**Probable non-functional immunoglobulin kappa variable 3-7 (IGKV3-7), Homo sapiens [A0A075B6H7]**

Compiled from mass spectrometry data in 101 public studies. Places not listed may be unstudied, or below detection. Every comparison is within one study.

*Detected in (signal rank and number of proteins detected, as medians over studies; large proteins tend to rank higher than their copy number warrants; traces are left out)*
tear fluid — no. 29 of 2400 (3 studies, 26 to 38)
olfactory mucosa — no. 57 of 3300 (1 study)
synovial fluid — no. 51 of 490 (1 study)
aqueous humor — no. 70 of 740 (4 studies, 49 to 110)
blood serum — no. 47 of 310 (12 studies, middle half 35 to 130)
ovarian tumor — no. 330 of 8900 (1 study)
gingival crevicular fluid — no. 120 of 880 (1 study)
thoracic aorta — no. 340 of 6800 (1 study)
blood plasma — no. 79 of 360 (24 studies, middle half 44 to 140)
oral squamous cell carcinoma — no. 310 of 4600 (1 study)
blood plasma (Homo sapiens with Severe acute respiratory syndrome coronavirus 2) — no. 120 of 290 (1 study)
sonicate fluid — no. 410 of 2700 (1 study)
skeletal muscle fibers — no. 370 of 1700 (4 studies, 310 to 1400)
wound fluid — no. 250 of 750 (1 study)
exhaled breath condensate — no. 160 of 270 (1 study)
myocardium — no. 760 of 6000 (1 study)
exhaled breath condensate (Homo sapiens with Mycobacterium tuberculosis) — no. 160 of 240 (1 study)
fibroblastic foci — no. 540 of 2700 (1 study)
stool — no. 240 of 370 (1 study)
saliva — no. 340 of 770 (3 studies, 170 to 450)
epithelium overlying fibroblastic foci — no. 710 of 2500 (1 study)
vertebral bone marrow — no. 430 of 760 (1 study)
aortic valve — no. 1000 of 3800 (1 study)
skeletal muscle — no. 840 of 2100 (5 studies, 130 to 1300)
alveoli — no. 690 of 1400 (1 study)
sural nerve — no. 560 of 920 (1 study)
melanoma — no. 1500 of 6100 (2 studies, 72 to 2900)
honeycomb cyst airway — no. 1200 of 3500 (1 study)
semen — no. 890 of 1800 (1 study)
mitral valve — no. 1300 of 3000 (1 study)
skin — no. 1500 of 3700 (3 studies, 130 to 2400)
uterine fluid — no. 1400 of 2400 (1 study)
small airway — no. 1600 of 2600 (1 study)
colon — no. 2400 of 4800 (3 studies, 51 to 3700)
craniopharyngioma — no. 2700 of 5300 (1 study)

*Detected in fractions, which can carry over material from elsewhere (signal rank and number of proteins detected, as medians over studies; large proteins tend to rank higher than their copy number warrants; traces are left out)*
blood serum, extracellular vesicles (Homo sapiens with Mycobacterium tuberculosis) — no. 16 of 390 (1 study)
blood plasma, perchloric acid-soluble fraction — no. 55 of 660 (1 study)
blood serum, extracellular vesicles — no. 56 of 580 (2 studies, 17 to 95)
blood plasma, depleted of abundant proteins — no. 93 of 1600 (6 studies, 24 to 260)
saliva, extracellular vesicles — no. 120 of 660 (1 study)
blood serum, depleted of abundant proteins — no. 120 of 620 (3 studies, 120 to 150)
blood plasma, extracellular vesicles — no. 160 of 880 (3 studies, 66 to 230)
bone marrow, extracellular vesicles — no. 220 of 950 (1 study)
urine, extracellular vesicles — no. 320 of 1700 (2 studies, 48 to 580)

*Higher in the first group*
term vs second trimester gestation, in extracellular vesicles isolated from human amniotic fluid: 2.2-fold (n=6)
rare dermatological genetic disease patients vs control patients, in blood plasma from adult human patients with a rare dermatological genetic disease vs blood plasma from adult human control patients: 2.1-fold (n=5)
non-peripartum cardiomyopathy vs healthy donors, in left ventricular myocardium of adult women: 2-fold (n=4)
CKD stage 5 vs CKD stage 1, in urine of adult people: 2.7-fold (n=9)
recipients 4 weeks after transplantation vs donors before transplantation, in urine of people in living kidney transplantation: 4.3-fold (n=23)
recipients 1 year after transplantation vs donors before transplantation, in urine of people in living kidney transplantation: 3.3-fold (n=4)

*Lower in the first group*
2 days after wounding vs 1 day after wounding, in full-thickness skin biopsies from leg wounds of healthy older adults: 1.4-fold (n=14)

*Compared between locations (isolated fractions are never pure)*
immune-enriched vs tumor-enriched cellular neighborhood, in archival FFPE triple-negative breast cancer tissue, laser-microdissected cellular neighborhoods: 3.3-fold higher (n=4)